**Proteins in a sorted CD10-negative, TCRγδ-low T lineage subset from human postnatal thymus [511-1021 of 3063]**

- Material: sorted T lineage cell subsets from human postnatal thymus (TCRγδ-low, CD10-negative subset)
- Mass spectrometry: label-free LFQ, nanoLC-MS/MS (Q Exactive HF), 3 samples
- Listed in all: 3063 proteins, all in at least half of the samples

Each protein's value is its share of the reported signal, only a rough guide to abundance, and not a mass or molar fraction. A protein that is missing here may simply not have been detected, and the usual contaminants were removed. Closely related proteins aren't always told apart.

gene name	abundance (%)
RPL32	0.038
DNM2	0.038
ATP5F1C	0.038
RAB1B	0.038
HADH	0.037
SNRNP70	0.037
COPB1	0.037
SARNP	0.037
AP2B1	0.037
EIF3I	0.037
PCMT1	0.037
C1QBP	0.037
PSMA2	0.037
SMARCC2	0.037
HSPH1	0.037
RPL18A	0.037
ITGB2	0.037
HMGA1	0.037
FNBP1	0.037
IKZF2	0.037
PTMA	0.037
STK4	0.036
NAPA	0.036
IMPDH2	0.036
HSPA1B/HSPA1A	0.036
SMARCA5	0.036
UBE2L3	0.036
RPL24	0.036
RPL9	0.036
DIAPH1	0.036
MTHFD1	0.035
SSRP1	0.035
NACA	0.035
VAPA	0.035
RAP1B/RAP1BL	0.035
SARS1	0.035
GLOD4	0.035
GRB2	0.035
PNN	0.035
ATP5PO	0.035
HNRNPAB	0.035
RANBP2	0.035
DLD	0.034
HNRNPH3	0.034
API5	0.034
PDIA6	0.034
RPS27	0.034
CBX5	0.034
RPN2	0.034
VDAC2	0.034
DYNLL2	0.033
SSBP1	0.033
VASP	0.033
IPO5	0.033
RTRAF	0.033
PDS5B	0.033
SERPINB1	0.033
AKR1A1	0.033
CELF2	0.033
SNRPF	0.033
CPSF6	0.033
MZB1	0.033
PSMC2	0.032
RANBP1	0.032
GART	0.032
PSMB8	0.032
COX6B1	0.032
COPG1	0.032
SART3	0.032
KARS1	0.032
NUP210	0.032
IRAG2	0.032
CAPN1	0.032
BZW1	0.032
RPS15A	0.032
PRPS1	0.032
SNRPA	0.032
ACTL6A	0.032
UQCRC2	0.032
ALDH9A1	0.032
RANGAP1	0.032
PML	0.031
PSMB2	0.031
ATP5PB	0.031
RPS6KA3	0.031
CDV3	0.031
RAB7A	0.031
RPL35	0.031
CIRBP	0.031
DNAJA1	0.031
PGLS	0.031
LAP3	0.031
SRSF10	0.031
CRLF3	0.031
RAB11B	0.03
PSMC5	0.03
PREP	0.03
MAPK1	0.03
DCK	0.03
CYFIP2	0.03
ANP32E	0.03
ATP5PD	0.03
DDX39A	0.03
MAPRE2	0.03
RGS10	0.03
DCPS	0.03
PFAS	0.03
DECR1	0.03
NSF	0.03
CYCS	0.029
LSM2	0.029
PAFAH1B1	0.029
TRAF3IP3	0.029
NSFL1C	0.029
ETFA	0.029
DOCK8	0.029
RPS5	0.029
RBM39	0.029
ECH1	0.029
CSE1L	0.029
SEPHS1	0.029
RPL11	0.029
TXNRD1	0.029
PSMB1	0.029
CTSC	0.028
EIF6	0.028
GNB2	0.028
GLO1	0.028
MCM5	0.028
FMNL1	0.028
EIF3E	0.028
MAT2A	0.028
UBA6	0.028
LARS1	0.027
MCM4	0.027
WARS1	0.027
MAP4	0.027
PDHB	0.027
G3BP1	0.027
ANKRD44	0.027
RPS24	0.027
EHD1	0.027
TPT1	0.027
IKZF1	0.027
NDUFS1	0.027
COX5B	0.027
PABPN1	0.027
PDCD6	0.027
RPS26	0.027
EIF3L	0.027
PHGDH	0.027
ACADVL	0.027
PFKL	0.027
ADSL	0.027
FKBP3	0.026
NUP93	0.026
MCM7	0.026
H1-0	0.026
EPHX2	0.026
RPL28	0.026
PGM1	0.026
TCEA1	0.026
BOLA2	0.026
PSMD6	0.026
TCOF1	0.026
PHB2	0.026
HADHB	0.026
NME1	0.026
VARS1	0.026
LIMD2	0.026
PSMC6	0.026
GMPS	0.026
EPB41	0.025
SNRNP40	0.025
PNP	0.025
NOP14	0.025
HLA-A	0.025
DDX6	0.025
SEC13	0.025
USP14	0.025
FASN	0.025
SFXN1	0.025
RAD50	0.025
LETM1	0.025
SMARCA4	0.025
VPS35	0.025
AARS1	0.025
IARS1	0.025
ATM	0.025
RBM4	0.025
RPL36	0.025
CAPZA2	0.025
FAM107B	0.025
TCERG1	0.025
PSMB4	0.025
BACC1	0.024
PSPC1	0.024
EIF4G1	0.024
CDC5L	0.024
SEC22B	0.024
AHSA1	0.024
ATP1A1	0.024
HMGB3	0.024
NUDC	0.024
CRKL	0.024
CSTF2T	0.024
PLCG1	0.024
TXNDC17	0.024
EIF1	0.024
CDC37	0.024
RPIA	0.024
TMOD3	0.024
SKP1	0.024
STK26	0.024
CSNK2A1/CSNK2A3	0.024
GDI1	0.024
RAD23B	0.024
PAFAH1B3	0.023
GSTO1	0.023
FYB1	0.023
OSTF1	0.023
APBB1IP	0.023
EIF3F	0.023
SASH3	0.023
TRIM25	0.023
EIF2S1	0.023
SMARCE1	0.023
IDH3A	0.023
CD2AP	0.023
PSMD12	0.023
SRSF5	0.023
RPA3	0.023
OGDH	0.023
HSPA6/HSPA7	0.023
NUDT5	0.023
PPIB	0.023
TARS1	0.022
CASP3	0.022
SH3BGRL	0.022
UBE2V2	0.022
NIPSNAP1	0.022
CENPV	0.022
PRPF40A	0.022
XRN2	0.022
RPL34	0.022
HSD17B10	0.022
ANXA7	0.022
ZNF512	0.022
SLC25A11	0.022
TSN	0.022
RPS25	0.022
PSMB3	0.022
RANBP3	0.022
SHMT2	0.021
SRSF9	0.021
SF3A2	0.021
PPP1R7	0.021
MCM3	0.021
HNRNPH2	0.021
CORO7	0.021
EIF4B	0.021
NNT	0.021
GATD3	0.021
ESYT2	0.021
SF3B5	0.021
CD3E	0.021
DCTN2	0.021
NUCB2	0.021
TNPO1	0.021
NSUN2	0.021
RASAL3	0.021
RPS10	0.021
CAPRIN1	0.021
PSMC1	0.021
PSMD7	0.021
MAT2B	0.021
CNOT1	0.021
CD38	0.02
COPS4	0.02
TAPBP	0.02
RPL29	0.02
ARFGEF1	0.02
BIN1	0.02
CARHSP1	0.02
NCBP1	0.02
DDOST	0.02
DDX46	0.02
GOLGA3	0.02
FH	0.02
BLMH	0.02
MT-CO2	0.02
STAT2	0.02
DNM1L	0.02
RBM25	0.02
SYNE1	0.02
GSPT1	0.02
WAS	0.02
DDX21	0.02
TOR1AIP1	0.02
SDHB	0.02
ENSA	0.02
ATP5PF	0.02
LRRFIP1	0.019
QARS1	0.019
CBX1	0.019
CHORDC1	0.019
SRI	0.019
HYOU1	0.019
RPS29	0.019
SMU1	0.019
RARS1	0.019
CMPK1	0.019
ARCN1	0.019
TBL1XR1	0.019
RPS23	0.019
STRAP	0.019
ABCF1	0.019
EIF3D	0.019
EDF1	0.019
CPNE3	0.019
HLA-B	0.019
UBQLN1	0.019
COPE	0.019
ETFB	0.019
RNASEH2A	0.019
ABCE1	0.019
DDAH2	0.019
RPL36AL/RPL36A	0.019
GLRX	0.019
APEH	0.019
ENO2	0.019
ACTR1A	0.019
CBFB	0.019
THYN1	0.019
ETF1	0.019
PRKACB	0.019
PTPN7	0.019
CAD	0.018
VAT1	0.018
ERP29	0.018
SON	0.018
PDHA1	0.018
GIMAP1	0.018
LANCL1	0.018
STAT3	0.018
APMAP	0.018
RO60	0.018
STAG2	0.018
PTPN11	0.018
IKZF3	0.018
PPA2	0.018
ZNF207	0.018
RPA2	0.018
ARHGEF6	0.018
OGT	0.018
UNC13D	0.018
SUCLG1	0.018
DLST	0.018
EIF3G	0.018
ACAA2	0.018
CCAR1	0.018
IVD	0.018
RAB6A/RAB6B	0.018
COX6A1	0.018
NUP155	0.018
CAPNS1	0.018
POLR2B	0.018
RPL37A	0.018
VDAC3	0.018
NARS1	0.018
FDPS	0.018
LONP1	0.018
SNRPN/SNRPB	0.018
EIF4E	0.018
POLR2A	0.018
PFKP	0.018
ME2	0.017
AP2A2	0.017
SRSF11	0.017
MBNL1	0.017
HDGFL2	0.017
EIF4A2	0.017
S100A4	0.017
TUBA4A	0.017
RPRD1B	0.017
DNAJC9	0.017
BAZ1B	0.017
RCSD1	0.017
HTATSF1	0.017
CYB5R3	0.017
PSMD4	0.017
TMEM43	0.017
MAGOHB	0.017
CACYBP	0.017
PTPA	0.017
GLYR1	0.017
OLA1	0.017
OXCT1	0.017
STAT5B	0.017
STRN	0.017
PRKCB	0.017
FAM98B	0.017
TAP2	0.017
RHOG	0.017
RSL1D1	0.017
USP9X	0.017
EIF3M	0.017
ACAT2	0.017
LRRC47	0.017
ATP6V1B2	0.017
DDX19B	0.017
TBCB	0.017
DCTN1	0.017
PPP1R12A	0.017
SLTM	0.017
TXNL1	0.017
ITGAL	0.016
NDUFS2	0.016
GAR1	0.016
VPS4B	0.016
PSMB9	0.016
SRM	0.016
SH3KBP1	0.016
SUMO1	0.016
PTK2B	0.016
PEPD	0.016
STK10	0.016
ALDOC	0.016
TIA1	0.016
AKR7A2	0.016
HARS1	0.016
NOLC1	0.016
BIN2	0.016
ZRANB2	0.016
PSME3	0.016
SMARCC1	0.016
MCM2	0.016
NFKB1	0.016
RPL35A	0.016
KCNAB2	0.016
CGGBP1	0.016
ATP6V1A	0.016
SUGT1	0.016
PRPSAP2	0.016
SMCHD1	0.016
FARSB	0.016
PRPF31	0.016
ERP44	0.016
GARS1	0.016
MTCH2	0.016
PRPF6	0.016
NDUFA5	0.016
PTPRCAP	0.016
LRRC59	0.016
BTF3	0.016
FAU	0.015
TSTD1	0.015
FARSA	0.015
DSTN	0.015
DNAJA2	0.015
GLRX3	0.015
UQCRH	0.015
USP11	0.015
HINT2	0.015
ZC3HAV1	0.015
HPRT1	0.015
TMX1	0.015
NCKAP1L	0.015
VTA1	0.015
LSM7	0.015
OPA1	0.015
PAFAH1B2	0.015
DEF6	0.015
MTREX	0.015
VRK1	0.015
GFUS	0.015
ANXA2/ANXA2P2	0.015
BCAP31	0.015
ELF1	0.015
GBP2	0.015
LUC7L3	0.015
ZNF22	0.015
ADD1	0.015
MOB1A/MOB1B	0.015
GLG1	0.015
RCC1	0.015
DR1	0.015
SELENOH	0.015
PCNP	0.015
ERAP1	0.015
KIF5B	0.015
SH3BP1/BARGIN	0.015
IRF2BP2	0.015
NUP133	0.015
MTAP	0.015
UBLCP1	0.015
ROCK1	0.015
GCN1	0.014
AIFM1	0.014
RAB3GAP2	0.014
GOT1	0.014
PDAP1	0.014
IPO7	0.014
THEMIS	0.014
NAT10	0.014
LMAN2	0.014
BTF3L4	0.014
NDUFS3	0.014
IMPA1	0.014
SNW1	0.014
MPI	0.014